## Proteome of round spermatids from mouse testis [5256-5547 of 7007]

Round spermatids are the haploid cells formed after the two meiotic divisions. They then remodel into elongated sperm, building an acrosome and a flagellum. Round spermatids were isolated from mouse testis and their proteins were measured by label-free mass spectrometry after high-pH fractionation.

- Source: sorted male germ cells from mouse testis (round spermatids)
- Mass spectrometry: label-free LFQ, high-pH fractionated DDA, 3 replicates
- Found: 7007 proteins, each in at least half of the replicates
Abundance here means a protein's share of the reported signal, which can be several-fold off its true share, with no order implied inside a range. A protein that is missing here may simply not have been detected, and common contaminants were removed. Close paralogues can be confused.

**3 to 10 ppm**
ATP-binding cassette sub-family A member 17 (Abca17); (Lyso)-N-acylphosphatidylethanolamine lipase (Abhd4); Abl interactor 1 (Abi1); Short/branched chain specific acyl-CoA dehydrogenase, mitochondrial (Acadsb); Alpha-actinin-1 (Actn1); Disintegrin and metalloproteinase domain-containing protein 17 (Adam17); A-kinase anchor protein 1, mitochondrial (Akap1); A-kinase anchor protein 17B (Akap17b); AKT-interacting protein (Aktip); Aldehyde dehydrogenase X, mitochondrial (Aldh1b1); Dol-P-Man:Man(5)GlcNAc(2)-PP-Dol alpha-1,3-mannosyltransferase (Alg3); Alsin (Als2); Anaphase-promoting complex subunit 10 (Anapc10); AP-5 complex subunit beta-1 (Ap5b1); Amyloid protein-binding protein 2 (Appbp2); Protein ARK2N (Ark2n); Actin-related protein 2/3 complex subunit 1B (Arpc1b); Alpha-tubulin N-acetyltransferase 1 (Atat1); Cyclic AMP-dependent transcription factor ATF-2 (Atf2); Cyclic AMP-dependent transcription factor ATF-7 (Atf7); Ubiquitin-like protein ATG12 (Atg12); Autophagy-related protein 2 homolog A (Atg2a); Sodium/potassium-transporting ATPase subunit beta-3 (Atp1b3); Calcium-transporting ATPase type 2C member 1 (Atp2c1); UDP-GalNAc:beta-1,3-N-acetylgalactosaminyltransferase 1 (B3galnt1); Ubiquitin carboxyl-terminal hydrolase BAP1 (Bap1); Bcl-2-like protein 13 (Bcl2l13); Biglycan (Bgn); Biogenesis of lysosome-related organelles complex 1 subunit 3 (Bloc1s3).
BMP-2-inducible protein kinase (Bmp2k); BLOC-1-related complex subunit 8 (Borcs8); Breast cancer type 1 susceptibility protein homolog (Brca1); Bromodomain-containing protein 9 (Brd9); Peregrin (Brpf1); Bone marrow stromal antigen 2 (Bst2); Caspase activity and apoptosis inhibitor 1 (Caap1); Calcium/calmodulin-dependent protein kinase type II subunit gamma (Camk2g); Calmodulin-lysine N-methyltransferase (Camkmt); Adenylyl cyclase-associated protein 2 (Cap2); Cation channel sperm-associated protein 2 (Catsper2); E3 ubiquitin-protein ligase CBL-B (Cblb); Chromobox protein homolog 8 (Cbx8); Coiled-coil domain-containing protein 137 (Ccdc137); Coiled-coil domain-containing protein 172 (Ccdc172); G2/mitotic-specific cyclin-B1 (Ccnb1); Cyclin-L2 (Ccnl2); Hematopoietic progenitor cell antigen CD34 (Cd34); CD82 antigen (Cd82); Translation initiation factor eIF2 assembly protein (Cdc123); Centrosome-associated protein CEP250 (Cep250); Centrosomal protein of 44 kDa (Cep44); Centrosomal protein of 70 kDa (Cep70); Carbohydrate sulfotransferase 12 (Chst12); CBY1-interacting BAR domain-containing protein 1 (Cibar1); Ciliary microtubule inner protein 6 (Cimip6); Collagen alpha-1(IV) chain (Col4a1); Collagen alpha-2(IV) chain (Col4a2); COMM domain-containing protein 1 (Commd1).
Atypical kinase COQ8B, mitochondrial (Coq8b); Coronin-2A (Coro2a); Palmitoyl thioesterase CPT1C (Cpt1c); Peroxisomal carnitine O-octanoyltransferase (Crot); Cryptochrome-2 (Cry2); Cystatin-13 (Cst13); Cytochrome P450 2U1 (Cyp2u1); Lanosterol 14-alpha demethylase (Cyp51a1); DALR anticodon-binding domain-containing protein 3 (Dalrd3); Putative hydrolase DDAH2 (Ddah2); Probable ATP-dependent RNA helicase DDX47 (Ddx47); Desumoylating isopeptidase 1 (Desi1); Doublesex- and mab-3-related transcription factor 1 (Dmrt1); Dedicator of cytokinesis protein 2 (Dock2); EF-hand calcium-binding domain-containing protein 8 (Efcab8); Endonuclease V (Endov); Protein 4.1 (Epb41); Erbin (Erbin); Espin (Espn); Fatty acid 2-hydroxylase (Fa2h); Acyl-CoA 6-desaturase (Fads2); Membrane protein FAM174A (Fam174a); Protein FAM76B (Fam76b); Fas-activated serine/threonine kinase (Fastk); Fibrillin-1 (Fbn1); F-box/LRR-repeat protein 20 (Fbxl20); Folylpolyglutamate synthase, mitochondrial (Fpgs); 40S small subunit processome assembly factor 1 (Fsaf1); MLV-related proviral Env polyprotein (Fv4).
Glucose-6-phosphate 1-dehydrogenase 2 (G6pd2); Polypeptide N-acetylgalactosaminyltransferase 12 (Galnt12); Lysosomal acid glucosylceramidase (Gba1); Growth hormone-inducible transmembrane protein (Ghitm); Glucose-induced degradation protein 4 homolog (Gid4); Glutamine synthetase (Glul); Glycerol-3-phosphate acyltransferase 4 (Gpat4); Vasculin (Gpbp1); GPN-loop GTPase 3 (Gpn3); Glutathione S-transferase Mu 7 (Gstm7); Very-long-chain (3R)-3-hydroxyacyl-CoA dehydratase 2 (Hacd2); HAUS augmin-like complex subunit 7 (Haus7); HEAT repeat-containing protein 6 (Heatr6); Heme-binding protein 1 (Hebp1); MTRF1L release factor glutamine methyltransferase (Hemk1); Hippocalcin-like protein 1 (Hpcal1); Heparan sulfate 2-O-sulfotransferase 1 (Hs2st1); Hyaluronidase-5 (Hyal5); Gamma-interferon-inducible lysosomal thiol reductase (Ifi30); Inhibitor of growth protein 3 (Ing3); SOSS complex subunit C (Inip); Importin-8 (Ipo8); Ras GTPase-activating-like protein IQGAP2 (Iqgap2); Bifunctional peptidase and (3S)-lysyl hydroxylase Jmjd7 (Jmjd7); Katanin p60 ATPase-containing subunit A1 (Katna1); Keratinocyte-associated transmembrane protein 2 (Kct2); Kelch domain-containing protein 10 (Klhdc10); Kelch domain-containing protein 2 (Klhdc2); Small kinetochore-associated protein (Knstrn).
Ragulator complex protein LAMTOR2 (Lamtor2); Lebercilin (Lca5); Lipid droplet-associated hydrolase (Ldah); Lymphoid enhancer-binding factor 1 (Lef1); Protein lin-28 homolog B (Lin28b); Protein lin-54 homolog (Lin54); Hormone-sensitive lipase (Lipe); G-protein coupled receptor-associated protein LMBRD2 (Lmbrd2); Phosphatidate phosphatase LPIN1 (Lpin1); Leucine-rich repeats and immunoglobulin-like domains protein 2 (Lrig2); Leucine zipper protein 1 (Luzp1); Lymphocyte antigen 6K (Ly6k); Complex III assembly factor LYRM7 (Lyrm7); Mitotic spindle assembly checkpoint protein MAD2B (Mad2l2); Dual specificity mitogen-activated protein kinase kinase 4 (Map2k4); MAP kinase-activated protein kinase 5 (Mapkapk5); Meiosis regulator and mRNA stability factor 1 (Marf1); Serine/threonine-protein kinase MARK1 (Mark1); Induced myeloid leukemia cell differentiation protein Mcl-1 homolog (Mcl1); Midkine (Mdk); Mediator of RNA polymerase II transcription subunit 21 (Med21); Mediator of RNA polymerase II transcription subunit 31 (Med31); Methyltransferase-like 26 (Mettl26); Protein-L-histidine N-pros-methyltransferase (Mettl9); Alpha-1,6-mannosylglycoprotein 6-beta-N-acetylglucosaminyltransferase A (Mgat5); Mesoderm induction early response protein 1 (Mier1); Tectonic-like complex member MKS1 (Mks1); DNA mismatch repair protein Mlh1 (Mlh1); Target of rapamycin complex subunit LST8 (Mlst8).
Membrane metallo-endopeptidase-like 1 (Mmel1); MAPK/MAK/MRK overlapping kinase (Mok); Large ribosomal subunit protein uL30m (Mrpl30); Large ribosomal subunit protein mL51 (Mrpl51); Large ribosomal subunit protein mL63 (Mrpl57); Small ribosomal subunit protein uS11m (Mrps11); Myocardin-related transcription factor A (Mrtfa); Bifunctional methylenetetrahydrofolate dehydrogenase/cyclohydrolase, mitochondrial (Mthfd2); Translation initiation factor IF-3, mitochondrial (Mtif3); NADH-ubiquinone oxidoreductase chain 4 (Mtnd4); 5-taurinomethyluridine-[tRNA] synthase subunit MTO1, mitochondrial (Mto1); Mitotic-spindle organizing protein 2 (Mzt2); Arylamine N-acetyltransferase 2 (Nat2); Neutrophil cytosol factor 2 (Ncf2); NADH dehydrogenase [ubiquinone] 1 alpha subcomplex subunit 11 (Ndufa11); NADH dehydrogenase [ubiquinone] 1 alpha subcomplex assembly factor 3 (Ndufaf3); Nectin-3 (Nectin3); Serine/threonine-protein kinase Nek3 (Nek3); NF-kappa-B inhibitor beta (Nfkbib); Nuclear transcription factor Y subunit beta (Nfyb); NAD(P) transhydrogenase, mitochondrial (Nnt); Nurim (Nrm); NAD-capped RNA hydrolase NUDT12 (Nudt12); FMR1-interacting protein NUFIP1 (Nufip1); Mitochondrial inner membrane protein OXA1L (Oxa1l); Polyadenylate-binding protein-interacting protein 2B (Paip2b); Serine/threonine-protein kinase PAK 1 (Pak1); Pre-B-cell leukemia transcription factor 4 (Pbx4); Polycomb group RING finger protein 2 (Pcgf2/Bmi1).
Polycomb group RING finger protein 6 (Pcgf6); PDZ and LIM domain protein 5 (Pdlim5); E3 ubiquitin-protein ligase PDZRN3 (Pdzrn3); ATP-dependent 6-phosphofructokinase, liver type (Pfkl); PHD finger protein 21A (Phf21a); E3 SUMO-protein ligase PIAS1 (Pias1); Phosphatidylinositol 3-kinase regulatory subunit alpha (Pik3r1); Phosphatidylinositol 3-kinase regulatory subunit gamma (Pik3r3); Plexin-A1 (Plxna1); Patatin-like phospholipase domain-containing protein 2 (Pnpla2); DNA polymerase kappa (Polk); POM121-like protein 2 (Pom121l2); Proteasome maturation protein (Pomp); Serum paraoxonase/arylesterase 2 (Pon2); Protein phosphatase 1D (Ppm1d); Protein phosphatase 1 regulatory subunit 21 (Ppp1r21); Serine/threonine-protein phosphatase 2A 56 kDa regulatory subunit alpha isoform (Ppp2r5a); Lysosomal thioesterase PPT2 (Ppt2); Protein phosphatase PTC7 homolog (Pptc7); Serine protease 44 (Prss44); PH and SEC7 domain-containing protein 3 (Psd3); Tyrosine-protein phosphatase non-receptor type 13 (Ptpn13); UPF0575 protein C19orf67 homolog (Q8CF25); Uncharacterized protein KIAA1143 homolog (Q8K039); UPF0690 protein C1orf52 homolog (Q9CWU4); Ras-related protein Rab-2B (Rab2b); Ras-related protein Rab-9A (Rab9a); RNA-binding protein 34 (Rbm34); RNA-binding motif, single-stranded-interacting protein 1 (Rbms1/Rbms3).
Retinol-binding protein 1 (Rbp1); Rabenosyn-5 (Rbsn); Reticulocalbin-1 (Rcn1); ATP-dependent DNA helicase Q5 (Recql5); Receptor expression-enhancing protein 6 (Reep6); Proto-oncogene c-Rel (Rel); RNA exonuclease 1 homolog (Rexo1); DNA-binding protein Rfx5 (Rfx5); GTPase RhebL1 (Rhebl1); Rapamycin-insensitive companion of mTOR (Rictor); Beta-citrylglutamate synthase B (Rimklb); Ribosomal oxygenase 1 (Riox1); Receptor-interacting serine/threonine-protein kinase 2 (Ripk2); E3 ubiquitin-protein ligase RNF14 (Rnf14); Putative RNA polymerase II subunit B1 CTD phosphatase Rpap2 (Rpap2); X-linked retinitis pigmentosa GTPase regulator-interacting protein 1 (Rpgrip1); Suppressor APC domain-containing protein 2 (Sapcd2); Sodium channel and clathrin linker 1 (Sclt1); Septin-9 (Septin9); Serine incorporator 3 (Serinc3); Histone-lysine N-methyltransferase SETD1B (Setd1b); Histone-lysine N-methyltransferase SETDB2 (Setdb2); Scm-like with four MBT domains protein 1 (Sfmbt1); Serine/threonine-protein kinase Sgk3 (Sgk3); Protein shortage in chiasmata 1 ortholog (Shoc1); Protein SHQ1 homolog (Shq1); SKA complex subunit 3 (Ska3); Solute carrier family 25 member 36 (Slc25a36); Equilibrative nucleoside transporter 1 (Slc29a1).
Solute carrier family 2, facilitated glucose transporter member 1 (Slc2a1); Anion exchange protein 2 (Slc4a2); Stromal membrane-associated protein 1 (Smap1); SWI/SNF-related matrix-associated actin-dependent regulator of chromatin subfamily A containing DEAD/H box 1 (Smarcad1); Guanine nucleotide exchange protein SMCR8 (Smcr8); Sorting nexin-4 (Snx4); Spermatogenesis-associated protein 22 (Spata22); Protein SPATA31F3 (Spata31f3); Speckle-type POZ protein (Spop); Sulfide:quinone oxidoreductase, mitochondrial (Sqor); Y-linked testis-specific protein 1 (Ssty1); STARD3 N-terminal-like protein (Stard3nl); Signal transducer and activator of transcription 2 (Stat2); Syntaxin-16 (Stx16); Sin3 histone deacetylase corepressor complex component SDS3 (Suds3); STAGA complex 65 subunit gamma (Supt7l); KICSTOR complex protein SZT2 (Szt2); TATA box-binding protein-associated factor RNA polymerase I subunit A (Taf1a); Transcription initiation factor TFIID subunit 9B (Taf9b); Serine/threonine-protein kinase TAO2 (Taok2); Protein TBATA (Tbata); Testis-expressed protein 15 (Tex15); Testis-expressed protein 29 (Tex29); Transforming growth factor-beta-induced protein ig-h3 (Tgfbi); Transmembrane protein 161B (Tmem161b); Cell cycle control protein 50C (Tmem30c); 182 kDa tankyrase-1-binding protein (Tnks1bp1); Tensin-3 (Tns3); Cdc42-interacting protein 4 (Trip10).
tRNA:m(4)X modification enzyme TRM13 homolog (Trmt13); Mitochondrial tRNA-specific 2-thiouridylase 1 (Trmu); Tumor protein p53-inducible protein 11 (Trp53i11); Testis-specific serine/threonine-protein kinase 1 (Tssk1b/Tssk2); Testis-specific serine/threonine-protein kinase 4 (Tssk4); Tubulin beta-6 chain (Tubb6); Tumor suppressor candidate gene 1 protein homolog (Tusc1); Golgi apparatus membrane protein TVP23 homolog B (Tvp23b); tRNA wybutosine-synthesizing protein 3 homolog (Tyw3); Uveal autoantigen with coiled-coil domains and ankyrin repeats (Uaca); Ubiquitin-conjugating enzyme E2 B (Ube2b); RING finger protein 37 (Ubox5); UDP-glucuronosyltransferase 1A7 (Ugt1a7); 2-hydroxyacylsphingosine 1-beta-galactosyltransferase (Ugt8); Vacuolar protein sorting-associated protein 26C (Vps26c); VPS35 endosomal protein-sorting factor-like (Vps35l); Vacuolar protein sorting-associated protein 54 (Vps54); Tryptophan--tRNA ligase, mitochondrial (Wars2); WD repeat-containing protein 13 (Wdr13); WAS/WASL-interacting protein family member 2 (Wipf2); Telomerase Cajal body protein 1 (Wrap53); Zinc finger and BTB domain-containing protein 18 (Zbtb18); Palmitoyltransferase ZDHHC12 (Zdhhc12); Zinc finger protein-like 1 (Zfpl1); Zinc finger protein 511 (Znf511); Zinc finger protein 746 (Znf746); Zinc finger protein 76 (Znf76); Zinc finger protein 771 (Znf771); Zinc finger protein 821 (Znf821).
Zinc finger and SCAN domain-containing protein 2 (Zscan2); Zyxin (Zyx).